Title: Proteins in a clarified lysate of cultured human epithelial cells (rows 1–407 of 2853)

Cultured human epithelial cells were lysed in RIPA buffer containing 5% polyethylene glycol, and the lysate was cleared at 12,000 g before analysis. These untreated cells are the reference in a study of biomolecular condensates, the membraneless droplets that form when proteins phase-separate. That study compressed cells osmotically and sorted proteins by density gradient ultracentrifugation. The specific cell line is not stated.

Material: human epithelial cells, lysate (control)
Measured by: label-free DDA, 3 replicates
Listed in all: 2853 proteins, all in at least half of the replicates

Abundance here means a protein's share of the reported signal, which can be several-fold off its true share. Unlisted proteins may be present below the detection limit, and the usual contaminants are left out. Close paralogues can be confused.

ENO1 – Alpha-enolase [P06733] [1.9%]
GAPDH – Glyceraldehyde-3-phosphate dehydrogenase [P04406] [1.8%]
ACTB/ACTG1 – Actin, cytoplasmic 1 [P60709] [1.3%]
ANXA2/ANXA2P2 – Annexin A2 [P07355] [1.2%]
TUBB2A/TUBB2B – Tubulin beta-2A chain [Q13885] [1.2%]
EEF2 – Elongation factor 2 [P13639] [1.1%]
EEF1A1/EEF1A1P5 – Elongation factor 1-alpha 1 [P68104] [1.1%]
PKM – Pyruvate kinase PKM [P14618] [1.1%]
LDHA – L-lactate dehydrogenase A chain [P00338] [1%]
TPI1 – Triosephosphate isomerase [P60174] [0.94%]
TAGLN2 – Transgelin-2 [P37802] [0.89%]
S100A6 – Protein S100-A6 [P06703] [0.87%]
PGK1 – Phosphoglycerate kinase 1 [P00558] [0.83%]
LGALS1 – Galectin-1 [P09382] [0.75%]
TUBA1B – Tubulin alpha-1B chain [P68363] [0.72%]
VIM – Vimentin [P08670] [0.68%]
HSP90AA1 – Heat shock protein HSP 90-alpha [P07900] [0.67%]
FLNA – Filamin-A [P21333] [0.57%]
ANXA1 – Annexin A1 [P04083] [0.54%]
NAMPT – Nicotinamide phosphoribosyltransferase [P43490] [0.54%]
TKT – Transketolase [P29401] [0.52%]
S100A11 – Protein S100-A11 [P31949] [0.51%]
MYH9 – Myosin-9 [P35579] [0.5%]
HNRNPU – Heterogeneous nuclear ribonucleoprotein U [Q00839] [0.48%]
HSPD1 – 60 kDa heat shock protein, mitochondrial [P10809] [0.47%]
HSPA8 – Heat shock cognate 71 kDa protein [P11142] [0.44%]
HNRNPA2B1 – Heterogeneous nuclear ribonucleoproteins A2/B1 [P22626] [0.44%]
PFN1 – Profilin-1 [P07737] [0.44%]
YWHAE – 14-3-3 protein epsilon [P62258] [0.42%]
PPIA – Peptidyl-prolyl cis-trans isomerase A [P62937] [0.42%]
COTL1 – Coactosin-like protein [Q14019] [0.41%]
YWHAG – 14-3-3 protein gamma [P61981] [0.39%]
HSPB1 – Heat shock protein beta-1 [P04792] [0.39%]
RPS7 – Small ribosomal subunit protein eS7 [P62081] [0.36%]
EIF5A/EIF5AL1 – Eukaryotic translation initiation factor 5A-1 [P63241] [0.35%]
ALDOA – Fructose-bisphosphate aldolase A [P04075] [0.35%]
TMSB4X – Thymosin beta-4 [P62328] [0.34%]
ATP5F1B – ATP synthase F(1) complex subunit beta, mitochondrial [P06576] [0.33%]
FASN – Fatty acid synthase [P49327] [0.33%]
MDH2 – Malate dehydrogenase, mitochondrial [P40926] [0.33%]
ACTN4 – Alpha-actinin-4 [O43707] [0.33%]
RPL22 – Large ribosomal subunit protein eL22 [P35268] [0.33%]
VCP – Transitional endoplasmic reticulum ATPase [P55072] [0.32%]
TUBB – Tubulin beta chain [P07437] [0.31%]
C1QBP – Complement component 1 Q subcomponent-binding protein, mitochondrial [Q07021] [0.31%]
KRT18 – Keratin, type I cytoskeletal 18 [P05783] [0.3%]
SLC25A5 – ADP/ATP translocase 2 [P05141] [0.3%]
TUBB3 – Tubulin beta-3 chain [Q13509] [0.3%]
YWHAZ – 14-3-3 protein zeta/delta [P63104] [0.29%]
MIF – Macrophage migration inhibitory factor [P14174] [0.28%]
LMNA – Prelamin-A/C [P02545] [0.28%]
TPD52L2 – Tumor protein D54 [O43399] [0.28%]
ATP5F1A – ATP synthase F(1) complex subunit alpha, mitochondrial [P25705] [0.27%]
YWHAQ – 14-3-3 protein theta [P27348] [0.27%]
PRKCSH – Glucosidase 2 subunit beta [P14314] [0.27%]
TUBB4B – Tubulin beta-4B chain [P68371] [0.26%]
EIF4H – Eukaryotic translation initiation factor 4H [Q15056] [0.25%]
HNRNPK – Heterogeneous nuclear ribonucleoprotein K [P61978] [0.25%]
SLC25A6 – ADP/ATP translocase 3 [P12236] [0.23%]
EIF4A1 – Eukaryotic initiation factor 4A-I [P60842] [0.23%]
MSN – Moesin [P26038] [0.23%]
PLIN3 – Perilipin-3 [O60664] [0.22%]
CLIC1 – Chloride intracellular channel protein 1 [O00299] [0.22%]
ALDOC – Fructose-bisphosphate aldolase C [P09972] [0.22%]
CFL1 – Cofilin-1 [P23528] [0.22%]
PGAM1 – Phosphoglycerate mutase 1 [P18669] [0.22%]
NPM1 – Nucleophosmin [P06748] [0.21%]
FSCN1 – Fascin [Q16658] [0.21%]
HSPA1B/HSPA1A – Heat shock 70 kDa protein 1B [P0DMV9] [0.21%]
AHSA1 – Activator of 90 kDa heat shock protein ATPase homolog 1 [O95433] [0.21%]
EEF1G – Elongation factor 1-gamma [P26641] [0.21%]
TLN1 – Talin-1 [Q9Y490] [0.21%]
RPLP0/RPLP0P6 – Large ribosomal subunit protein uL10 [P05388] [0.21%]
NCL – Nucleolin [P19338] [0.2%]
TRIM28 – Transcription intermediary factor 1-beta [Q13263] [0.2%]
ANXA5 – Annexin A5 [P08758] [0.2%]
AHCY – Adenosylhomocysteinase [P23526] [0.2%]
RPS17 – Small ribosomal subunit protein eS17 [P08708] [0.2%]
YWHAB – 14-3-3 protein beta/alpha [P31946] [0.19%]
RPSA – Small ribosomal subunit protein uS2 [P08865] [0.19%]
IMPDH2 – Inosine-5'-monophosphate dehydrogenase 2 [P12268] [0.19%]
LDHB – L-lactate dehydrogenase B chain [P07195] [0.19%]
HSP90AB1 – Heat shock protein HSP 90-beta [P08238] [0.19%]
RPS6 – Small ribosomal subunit protein eS6 [P62753] [0.18%]
TUBA1C – Tubulin alpha-1C chain [Q9BQE3] [0.18%]
RPL3 – Large ribosomal subunit protein uL3 [P39023] [0.18%]
TFRC – Transferrin receptor protein 1 [P02786] [0.18%]
PRDX1 – Peroxiredoxin-1 [Q06830] [0.18%]
RPS10 – Small ribosomal subunit protein eS10 [P46783] [0.18%]
MT2A/MT1G/MT1M – Metallothionein-2 [P02795] [0.18%]
PPP2R1A – Serine/threonine-protein phosphatase 2A 65 kDa regulatory subunit A alpha isoform [P30153] [0.18%]
PCBP2 – Poly(rC)-binding protein 2 [Q15366] [0.18%]
CAPNS1 – Calpain small subunit 1 [P04632] [0.18%]
UBE2D2/UBE2D3 – Ubiquitin-conjugating enzyme E2 D2 [P62837] [0.18%]
SFN – 14-3-3 protein sigma [P31947] [0.17%]
PTBP1 – Polypyrimidine tract-binding protein 1 [P26599] [0.17%]
PA2G4 – Proliferation-associated protein 2G4 [Q9UQ80] [0.17%]
FLNB – Filamin-B [O75369] [0.17%]
SUB1 – Activated RNA polymerase II transcriptional coactivator p15 [P53999] [0.17%]
SH3GLB1 – Endophilin-B1 [Q9Y371] [0.17%]
GSTP1 – Glutathione S-transferase P [P09211] [0.17%]
RPL8 – Large ribosomal subunit protein uL2 [P62917] [0.16%]
H1-1 – Histone H1.1 [Q02539] [0.16%]
CCT6A – T-complex protein 1 subunit zeta [P40227] [0.16%]
RANBP1 – Ran-specific GTPase-activating protein [P43487] [0.16%]
EEF1B2 – Elongation factor 1-beta [P24534] [0.16%]
TSNAX – Translin-associated protein X [Q99598] [0.16%]
FH – Fumarate hydratase, mitochondrial [P07954] [0.16%]
XPO1 – Exportin-1 [O14980] [0.16%]
EEF1D – Elongation factor 1-delta [P29692] [0.15%]
PRDX5 – Peroxiredoxin-5, mitochondrial [P30044] [0.15%]
HNRNPA1/HNRNPA1L3/HNRNPA1L2 – Heterogeneous nuclear ribonucleoprotein A1 [P09651] [0.15%]
RPS3A – Small ribosomal subunit protein eS1 [P61247] [0.15%]
EIF6 – Eukaryotic translation initiation factor 6 [P56537] [0.15%]
DDX1 – ATP-dependent RNA helicase DDX1 [Q92499] [0.15%]
CCT5 – T-complex protein 1 subunit epsilon [P48643] [0.15%]
DYNC1H1 – Cytoplasmic dynein 1 heavy chain 1 [Q14204] [0.14%]
NME2 – Nucleoside diphosphate kinase B [P22392] [0.14%]
CALR – Calreticulin [P27797] [0.14%]
HNRNPM – Heterogeneous nuclear ribonucleoprotein M [P52272] [0.14%]
PRDX6 – Peroxiredoxin-6 [P30041] [0.14%]
RPLP2 – Large ribosomal subunit protein P2 [P05387] [0.14%]
CCT7 – T-complex protein 1 subunit eta [Q99832] [0.14%]
LRRC59 – Leucine-rich repeat-containing protein 59 [Q96AG4] [0.14%]
CCT2 – T-complex protein 1 subunit beta [P78371] [0.14%]
SERPINH1 – Serpin H1 [P50454] [0.14%]
RNH1 – Ribonuclease inhibitor [P13489] [0.14%]
H1-2 – Histone H1.2 [P16403] [0.14%]
RPS28 – Small ribosomal subunit protein eS28 [P62857] [0.14%]
MYL6 – Myosin light polypeptide 6 [G8JLA2] [0.14%]
PCBP1 – Poly(rC)-binding protein 1 [Q15365] [0.13%]
HSP90AB2P – Putative heat shock protein HSP 90-beta 2 [Q58FF8] [0.13%]
CKB – Creatine kinase B-type [P12277] [0.13%]
ACTN1 – Alpha-actinin-1 [P12814] [0.13%]
RPL12 – Large ribosomal subunit protein uL11 [P30050] [0.13%]
MVP – Major vault protein [Q14764] [0.13%]
PDIA3 – Protein disulfide-isomerase A3 [P30101] [0.13%]
RPL37A – Large ribosomal subunit protein eL43 [P61513] [0.13%]
RPL18 – Large ribosomal subunit protein eL18 [Q07020] [0.13%]
PFDN5 – Prefoldin subunit 5 [Q99471] [0.13%]
HSPA5 – Endoplasmic reticulum chaperone BiP [P11021] [0.12%]
CDC37 – Hsp90 co-chaperone Cdc37 [Q16543] [0.12%]
RPL27A – Large ribosomal subunit protein uL15 [P46776] [0.12%]
GANAB – Neutral alpha-glucosidase AB [Q14697] [0.12%]
XRCC5 – X-ray repair cross-complementing protein 5 [P13010] [0.12%]
PPA1 – Inorganic pyrophosphatase [Q15181] [0.12%]
BASP1 – Brain acid soluble protein 1 [P80723] [0.12%]
P4HB – Protein disulfide-isomerase [P07237] [0.12%]
RPL26 – Large ribosomal subunit protein uL24 [P61254] [0.12%]
RPS2 – Small ribosomal subunit protein uS5 [P15880] [0.12%]
HNRNPC – Heterogeneous nuclear ribonucleoproteins C1/C2 [B4DY08] [0.12%]
DNAJA2 – DnaJ homolog subfamily A member 2 [O60884] [0.12%]
RPL13 – Large ribosomal subunit protein eL13 [P26373] [0.12%]
RPL4 – Large ribosomal subunit protein uL4 [P36578] [0.12%]
PSME2 – Proteasome activator complex subunit 2 [Q9UL46] [0.12%]
RPS9 – Small ribosomal subunit protein uS4 [P46781] [0.12%]
SRSF1 – Serine/arginine-rich splicing factor 1 [Q07955] [0.11%]
RANGAP1 – Ran GTPase-activating protein 1 [P46060] [0.11%]
PTGES3 – Prostaglandin E synthase 3 [Q15185] [0.11%]
AKR1A1 – Aldo-keto reductase family 1 member A1 [P14550] [0.11%]
SEPTIN7 – Septin-7 [Q16181] [0.11%]
WARS1 – Tryptophan--tRNA ligase, cytoplasmic [P23381] [0.11%]
CS – Citrate synthase, mitochondrial [O75390] [0.11%]
PARK7 – Parkinson disease protein 7 [Q99497] [0.11%]
RPL35 – Large ribosomal subunit protein uL29 [P42766] [0.11%]
SFPQ – Splicing factor, proline- and glutamine-rich [P23246] [0.11%]
SERBP1 – SERPINE1 mRNA-binding protein 1 [Q8NC51] [0.11%]
HSPE1 – 10 kDa heat shock protein, mitochondrial [P61604] [0.11%]
TXNDC5 – Thioredoxin domain-containing protein 5 [Q8NBS9] [0.11%]
CLTC – Clathrin heavy chain 1 [Q00610] [0.11%]
RPN2 – Dolichyl-diphosphooligosaccharide--protein glycosyltransferase subunit 2 [P04844] [0.11%]
TXN – Thioredoxin [P10599] [0.11%]
CAPZB – F-actin-capping protein subunit beta [P47756] [0.1%]
RPL35A – Large ribosomal subunit protein eL33 [P18077] [0.1%]
SET/SETSIP – Protein SET [Q01105] [0.1%]
PHB2 – Prohibitin-2 [Q99623] [0.1%]
GOT2 – Aspartate aminotransferase, mitochondrial [P00505] [0.098%]
RPS3 – Small ribosomal subunit protein uS3 [P23396] [0.097%]
RAN – GTP-binding nuclear protein Ran [P62826] [0.097%]
TCAF2 – TRPM8 channel-associated factor 2 [A6NFQ2] [0.097%]
RPS19 – Small ribosomal subunit protein eS19 [P39019] [0.097%]
STAM2 – Signal transducing adapter molecule 2 [O75886] [0.097%]
SOD1 – Superoxide dismutase [Cu-Zn] [P00441] [0.096%]
HMGB1/HMGB1P1 – High mobility group protein B1 [P09429] [0.095%]
PTMA – Prothymosin alpha [P06454] [0.095%]
TG – Thyroglobulin [P01266] [0.095%]
SLC3A2 – Amino acid transporter heavy chain SLC3A2 [P08195] [0.095%]
RBM3 – RNA-binding protein 3 [P98179] [0.094%]
RPL6 – Large ribosomal subunit protein eL6 [Q02878] [0.094%]
PABPC1 – Polyadenylate-binding protein 1 [P11940] [0.093%]
G6PD – Glucose-6-phosphate 1-dehydrogenase [P11413] [0.093%]
PPP1R14B – Protein phosphatase 1 regulatory subunit 14B [Q96C90] [0.093%]
KPNA2 – Importin subunit alpha-1 [P52292] [0.092%]
CLIC4 – Chloride intracellular channel protein 4 [Q9Y696] [0.092%]
ABRACL – Costars family protein ABRACL [Q9P1F3] [0.092%]
FABP5 – Fatty acid-binding protein 5 [Q01469] [0.091%]
EZR – Ezrin [P15311] [0.091%]
KPNB1 – Importin subunit beta-1 [Q14974] [0.091%]
PPIB – Peptidyl-prolyl cis-trans isomerase B [P23284] [0.091%]
RPS5 – Small ribosomal subunit protein uS7 [P46782] [0.091%]
DDX3X – ATP-dependent RNA helicase DDX3X [O00571] [0.091%]
UBE2L3 – Ubiquitin-conjugating enzyme E2 L3 [P68036] [0.091%]
RPL14 – Large ribosomal subunit protein eL14 [P50914] [0.09%]
RPS13 – Small ribosomal subunit protein uS15 [P62277] [0.089%]
HNRNPL – Heterogeneous nuclear ribonucleoprotein L [P14866] [0.089%]
BTF3 – Transcription factor BTF3 [P20290] [0.088%]
ANP32A – Acidic leucine-rich nuclear phosphoprotein 32 family member A [P39687] [0.088%]
AARS1 – Alanine--tRNA ligase, cytoplasmic [P49588] [0.088%]
CHCHD2/CHCHD2P9 – Coiled-coil-helix-coiled-coil-helix domain-containing protein 2 [Q9Y6H1] [0.088%]
AKR1B1 – Aldo-keto reductase family 1 member B1 [P15121] [0.088%]
TXNRD1 – Thioredoxin reductase 1, cytoplasmic [Q16881] [0.086%]
RNPEP – Aminopeptidase B [Q9H4A4] [0.086%]
AHNAK – Neuroblast differentiation-associated protein AHNAK [Q09666] [0.085%]
RPS27A/UBC/UBB – Ubiquitin-ribosomal protein eS31 fusion protein [P62979] [0.084%]
PTMS – Parathymosin [P20962] [0.084%]
PHB1 – Prohibitin 1 [P35232] [0.083%]
EIF3I – Eukaryotic translation initiation factor 3 subunit I [Q13347] [0.083%]
MAP4 – Microtubule-associated protein 4 [P27816] [0.083%]
MYL12A/MYL12B – Myosin regulatory light chain 12A [P19105] [0.083%]
RPL7A – Large ribosomal subunit protein eL8 [P62424] [0.083%]
DDX5 – Probable ATP-dependent RNA helicase DDX5 [P17844] [0.083%]
YBX1 – Y-box-binding protein 1 [P67809] [0.083%]
SHMT2 – Serine hydroxymethyltransferase, mitochondrial [P34897] [0.082%]
RPL5 – Large ribosomal subunit protein uL18 [P46777] [0.082%]
DHRS2 – Dehydrogenase/reductase SDR family member 2, mitochondrial [Q13268] [0.081%]
RPS15 – Small ribosomal subunit protein uS19 [P62841] [0.081%]
CD44 – CD44 antigen [P16070] [0.081%]
MDH1 – Malate dehydrogenase, cytoplasmic [P40925] [0.081%]
SF3B2 – Splicing factor 3B subunit 2 [Q13435] [0.08%]
ILF3 – Interleukin enhancer-binding factor 3 [Q12906] [0.08%]
RPL21 – Large ribosomal subunit protein eL21 [P46778] [0.08%]
RUVBL1 – RuvB-like 1 [Q9Y265] [0.079%]
GDI2 – Rab GDP dissociation inhibitor beta [P50395] [0.079%]
TUFM – Elongation factor Tu, mitochondrial [P49411] [0.078%]
TPD52 – Tumor protein D52 [P55327] [0.077%]
RPS25 – Small ribosomal subunit protein eS25 [P62851] [0.077%]
ROCK2 – Rho-associated protein kinase 2 [O75116] [0.077%]
GSTO1 – Glutathione S-transferase omega-1 [P78417] [0.077%]
UBA1 – Ubiquitin-like modifier-activating enzyme 1 [P22314] [0.076%]
ELP2 – Elongator complex protein 2 [Q6IA86] [0.076%]
PAICS – Bifunctional phosphoribosylaminoimidazole carboxylase/phosphoribosylaminoimidazole succinocarboxamide synthetase [P22234] [0.076%]
MTHFD1 – C-1-tetrahydrofolate synthase, cytoplasmic [P11586] [0.076%]
RPS4X – Small ribosomal subunit protein eS4, X isoform [P62701] [0.075%]
RBBP7 – Histone-binding protein RBBP7 [Q16576] [0.075%]
ARHGDIA – Rho GDP-dissociation inhibitor 1 [P52565] [0.074%]
FKBP1A – Peptidyl-prolyl cis-trans isomerase FKBP1A [P62942] [0.074%]
RPS18 – Small ribosomal subunit protein uS13 [P62269] [0.073%]
GPI – Glucose-6-phosphate isomerase [P06744] [0.073%]
AGK – Acylglycerol kinase, mitochondrial [Q53H12] [0.073%]
PDIA6 – Protein disulfide-isomerase A6 [Q15084] [0.073%]
RPL27 – Large ribosomal subunit protein eL27 [P61353] [0.073%]
PSMA2 – Proteasome subunit alpha type-2 [P25787] [0.073%]
CD9 – CD9 antigen [P21926] [0.072%]
TXNDC17 – Thioredoxin domain-containing protein 17 [Q9BRA2] [0.071%]
RPL15 – Large ribosomal subunit protein eL15 [P61313] [0.071%]
LRPPRC – Leucine-rich PPR motif-containing protein, mitochondrial [P42704] [0.071%]
TMEM43 – Transmembrane protein 43 [Q9BTV4] [0.071%]
ESYT1 – Extended synaptotagmin-1 [Q9BSJ8] [0.07%]
RPS20 – Small ribosomal subunit protein uS10 [P60866] [0.07%]
PRKDC – DNA-dependent protein kinase catalytic subunit [P78527] [0.07%]
UQCRH – Cytochrome b-c1 complex subunit 6, mitochondrial [P07919] [0.07%]
CPSF3 – Cleavage and polyadenylation specificity factor subunit 3 [Q9UKF6] [0.069%]
GARS1 – Glycine--tRNA ligase [P41250] [0.069%]
HSPA9 – Stress-70 protein, mitochondrial [P38646] [0.069%]
RACK1 – Small ribosomal subunit protein RACK1 [P63244] [0.069%]
NIBAN2 – Protein Niban 2 [Q96TA1] [0.068%]
SRSF6 – Serine/arginine-rich splicing factor 6 [Q13247] [0.068%]
RPS8 – Small ribosomal subunit protein eS8 [P62241] [0.067%]
RPS24 – Small ribosomal subunit protein eS24 [P62847] [0.067%]
HNRNPD – Heterogeneous nuclear ribonucleoprotein D0 [Q14103] [0.067%]
ATP1A1 – Sodium/potassium-transporting ATPase subunit alpha-1 [P05023] [0.067%]
CCT4 – T-complex protein 1 subunit delta [P50991] [0.067%]
HNRNPR – Heterogeneous nuclear ribonucleoprotein R [O43390] [0.067%]
RPL23A – Large ribosomal subunit protein uL23 [P62750] [0.067%]
I3L246 – 40S ribosomal protein S15a [0.067%]
NACA – Nascent polypeptide-associated complex subunit alpha [Q13765] [0.066%]
CANX – Calnexin [P27824] [0.066%]
IQGAP1 – Ras GTPase-activating-like protein IQGAP1 [P46940] [0.066%]
PRPF31 – U4/U6 small nuclear ribonucleoprotein Prp31 [Q8WWY3] [0.066%]
SH3BGRL3 – SH3 domain-binding glutamic acid-rich-like protein 3 [Q9H299] [0.066%]
HADHA – Trifunctional enzyme subunit alpha, mitochondrial [P40939] [0.066%]
RPS27 – Small ribosomal subunit protein eS27 [P42677] [0.066%]
PSME1 – Proteasome activator complex subunit 1 [Q06323] [0.065%]
CLPB – Mitochondrial disaggregase [Q9H078] [0.065%]
TPM3 – Tropomyosin alpha-3 chain [A0A087WWU8] [0.065%]
TPM4 – Tropomyosin alpha-4 chain [P67936] [0.065%]
RPL34 – Large ribosomal subunit protein eL34 [P49207] [0.065%]
STIP1 – Stress-induced-phosphoprotein 1 [P31948] [0.065%]
PSMA4 – Proteasome subunit alpha type-4 [P25789] [0.065%]
ARHGAP1 – Rho GTPase-activating protein 1 [Q07960] [0.064%]
DDX39A – ATP-dependent RNA helicase DDX39A [O00148] [0.064%]
GNB2 – Guanine nucleotide-binding protein G(I)/G(S)/G(T) subunit beta-2 [P62879] [0.064%]
CTTN – Src substrate cortactin [Q14247] [0.064%]
RPL11 – Large ribosomal subunit protein uL5 [P62913] [0.064%]
ACADVL – Very long-chain specific acyl-CoA dehydrogenase, mitochondrial [P49748] [0.063%]
UQCRC1 – Cytochrome b-c1 complex subunit 1, mitochondrial [P31930] [0.063%]
HSP90B1 – Endoplasmin [P14625] [0.063%]
RPL23 – Large ribosomal subunit protein uL14 [P62829] [0.063%]
CALU – Calumenin [O43852] [0.063%]
SSR4 – Translocon-associated protein subunit delta [P51571] [0.062%]
CAP1 – Adenylyl cyclase-associated protein 1 [Q01518] [0.062%]
CPNE3 – Copine-3 [O75131] [0.062%]
HIBADH – 3-hydroxyisobutyrate dehydrogenase, mitochondrial [P31937] [0.062%]
DHX9 – ATP-dependent RNA helicase A [Q08211] [0.062%]
ARCN1 – Coatomer subunit delta [P48444] [0.062%]
RPL10A – Large ribosomal subunit protein uL1 [P62906] [0.061%]
NPEPPS – Puromycin-sensitive aminopeptidase [P55786] [0.061%]
SEC13 – Protein SEC13 homolog [P55735] [0.06%]
HNRNPH1 – Heterogeneous nuclear ribonucleoprotein H [P31943] [0.06%]
ACTC1/ACTG2/ACTA1/… – Actin, alpha cardiac muscle 1 [P68032] [0.06%]
KPNA4 – Importin subunit alpha-3 [O00629] [0.06%]
RPS14 – Small ribosomal subunit protein uS11 [P62263] [0.06%]
RPN1 – Dolichyl-diphosphooligosaccharide--protein glycosyltransferase subunit 1 [P04843] [0.06%]
MATR3 – Matrin-3 [P43243] [0.06%]
IFI16 – Gamma-interferon-inducible protein 16 [Q16666] [0.06%]
XRCC6 – X-ray repair cross-complementing protein 6 [P12956] [0.06%]
PFAS – Phosphoribosylformylglycinamidine synthase [O15067] [0.059%]
DDT/DDTL – D-dopachrome decarboxylase [P30046] [0.059%]
RAP1B/RAP1BL – Ras-related protein Rap-1b [P61224] [0.059%]
YWHAH – 14-3-3 protein eta [Q04917] [0.059%]
UQCRC2 – Cytochrome b-c1 complex subunit 2, mitochondrial [P22695] [0.058%]
VDAC1 – Non-selective voltage-gated ion channel VDAC1 [P21796] [0.058%]
RAB10 – Ras-related protein Rab-10 [P61026] [0.058%]
RPL17 – Large ribosomal subunit protein uL22 [P18621] [0.058%]
PLS3 – Plastin-3 [P13797] [0.058%]
SNRPD3 – Small nuclear ribonucleoprotein Sm D3 [P62318] [0.058%]
ABCE1 – ATP-binding cassette sub-family E member 1 [P61221] [0.058%]
COPB1 – Coatomer subunit beta [P53618] [0.058%]
ACTR1A – Alpha-centractin [P61163] [0.058%]
SRM – Spermidine synthase [P19623] [0.058%]
MYBBP1A – Myb-binding protein 1A [Q9BQG0] [0.058%]
RPL13A – Large ribosomal subunit protein uL13 [P40429] [0.057%]
IPO5 – Importin-5 [O00410] [0.057%]
RPS16 – Small ribosomal subunit protein uS9 [P62249] [0.057%]
EPRS1 – Bifunctional glutamate/proline--tRNA ligase [P07814] [0.056%]
CRIP2 – Cysteine-rich protein 2 [P52943] [0.056%]
COX6A1 – Cytochrome c oxidase subunit 6A1, mitochondrial [P12074] [0.056%]
PNP – Purine nucleoside phosphorylase [P00491] [0.056%]
EIF3D – Eukaryotic translation initiation factor 3 subunit D [O15371] [0.056%]
LGMN – Legumain [Q99538] [0.056%]
SYNCRIP – Heterogeneous nuclear ribonucleoprotein Q [O60506] [0.056%]
RPL28 – Large ribosomal subunit protein eL28 [P46779] [0.055%]
SPTAN1 – Spectrin alpha chain, non-erythrocytic 1 [Q13813] [0.055%]
MCM4 – DNA replication licensing factor MCM4 [P33991] [0.055%]
CAD – Multifunctional protein CAD [P27708] [0.055%]
CAVIN1 – Caveolae-associated protein 1 [Q6NZI2] [0.055%]
CCT3 – T-complex protein 1 subunit gamma [P49368] [0.055%]
GLRX3 – Glutaredoxin-3 [O76003] [0.055%]
ATIC – Bifunctional purine biosynthesis protein ATIC [P31939] [0.055%]
TUBB6 – Tubulin beta-6 chain [Q9BUF5] [0.055%]
PSMC1 – 26S proteasome regulatory subunit 4 [P62191] [0.055%]
ISOC2 – Isochorismatase domain-containing protein 2 [Q96AB3] [0.054%]
VCL – Vinculin [P18206] [0.054%]
TMA7 – Translation machinery-associated protein 7 [Q9Y2S6] [0.054%]
FUS – RNA-binding protein FUS [P35637] [0.054%]
ACTR3 – Actin-related protein 3 [P61158] [0.053%]
SUMO2 – Small ubiquitin-related modifier 2 [P61956] [0.053%]
PPP2CA/PPP2CB – Serine/threonine-protein phosphatase 2A catalytic subunit alpha isoform [P67775] [0.053%]
SSBP1 – Single-stranded DNA-binding protein, mitochondrial [Q04837] [0.053%]
RTRAF – RNA transcription, translation and transport factor protein [Q9Y224] [0.053%]
EIF3C/EIF3CL – Eukaryotic translation initiation factor 3 subunit C [Q99613] [0.052%]
PPP1CA – Serine/threonine-protein phosphatase PP1-alpha catalytic subunit [P62136] [0.052%]
ADGRB1 – Adhesion G protein-coupled receptor B1 [O14514] [0.052%]
LONP1 – Lon protease homolog, mitochondrial [P36776] [0.052%]
NNMT – Nicotinamide N-methyltransferase [P40261] [0.052%]
HARS1 – Histidine--tRNA ligase, cytoplasmic [P12081] [0.051%]
EIF3A – Eukaryotic translation initiation factor 3 subunit A [Q14152] [0.051%]
ANP32B – Acidic leucine-rich nuclear phosphoprotein 32 family member B [Q92688] [0.051%]
FAH – Fumarylacetoacetase [P16930] [0.051%]
SEC61A1 – Protein transport protein Sec61 subunit alpha isoform 1 [P61619] [0.051%]
TTLL12 – Tubulin--tyrosine ligase-like protein 12 [Q14166] [0.051%]
S100A10 – Protein S100-A10 [P60903] [0.051%]
RPL7 – Large ribosomal subunit protein uL30 [P18124] [0.051%]
HMOX2 – Heme oxygenase 2 [P30519] [0.051%]
CALM3/CALM2/CALM1 – Calmodulin-3 [P0DP25] [0.05%]
RPS11 – Small ribosomal subunit protein uS17 [P62280] [0.05%]
ACLY – ATP-citrate synthase [P53396] [0.05%]
TMPO – Lamina-associated polypeptide 2, isoforms beta/gamma [P42167] [0.05%]
RPL10 – Large ribosomal subunit protein uL16 [P27635] [0.05%]
LPCAT1 – Lysophosphatidylcholine acyltransferase 1 [Q8NF37] [0.05%]
ATP5F1D – ATP synthase F(1) complex subunit delta, mitochondrial [P30049] [0.05%]
RPL30 – Large ribosomal subunit protein eL30 [P62888] [0.05%]
DLD – Dihydrolipoyl dehydrogenase, mitochondrial [P09622] [0.05%]
CYB5B – Cytochrome b5 type B [O43169] [0.05%]
ECHS1 – Enoyl-CoA hydratase, mitochondrial [P30084] [0.05%]
ZNF701 – Zinc finger protein 701 [Q9NV72] [0.049%]
CAPN2 – Calpain-2 catalytic subunit [P17655] [0.049%]
CBR1 – Carbonyl reductase [NADPH] 1 [P16152] [0.049%]
CYCS – Cytochrome c [P99999] [0.049%]
CNP – 2',3'-cyclic-nucleotide 3'-phosphodiesterase [P09543] [0.049%]
BCCIP – BRCA2 and CDKN1A-interacting protein [Q9P287] [0.049%]
CALB2 – Calretinin [P22676] [0.048%]
SMS – Spermine synthase [P52788] [0.048%]
HSPA4 – Heat shock 70 kDa protein 4 [P34932] [0.048%]
EIF3L – Eukaryotic translation initiation factor 3 subunit L [Q9Y262] [0.048%]
RAB1B/RAB1C – Ras-related protein Rab-1B [Q9H0U4] [0.048%]
EIF4B – Eukaryotic translation initiation factor 4B [P23588] [0.048%]
CAPG – Macrophage-capping protein [P40121] [0.048%]
EIF3B – Eukaryotic translation initiation factor 3 subunit B [P55884] [0.048%]
TRIM25 – E3 ubiquitin/ISG15 ligase TRIM25 [Q14258] [0.048%]
HNRNPA3 – Heterogeneous nuclear ribonucleoprotein A3 [P51991] [0.048%]
RPS23 – Small ribosomal subunit protein uS12 [P62266] [0.048%]
APEX1 – DNA repair nuclease/redox regulator APEX1 [P27695] [0.047%]
NUP93 – Nuclear pore complex protein Nup93 [Q8N1F7] [0.047%]
STMN1 – Stathmin [P16949] [0.047%]
ADI1 – Acireductone dioxygenase [Q9BV57] [0.047%]
G3BP1 – Ras GTPase-activating protein-binding protein 1 [Q13283] [0.047%]

Glycolytic enzymes (ENO1, GAPDH, PKM, LDHA, TPI1, PGK1), actin, tubulins and translation elongation factors dominate, as expected for a cultured-cell proteome. Values are shares of total protein intensity, not absolute amounts. Keratin 18 (epithelial) and vimentin (mesenchymal) are both present, but vimentin ranks well above keratin 18, so the cells may be partly mesenchymal-like rather than purely epithelial. Because the lysate was cleared by centrifugation, material that pellets, such as insoluble or condensed assemblies, may be under-represented.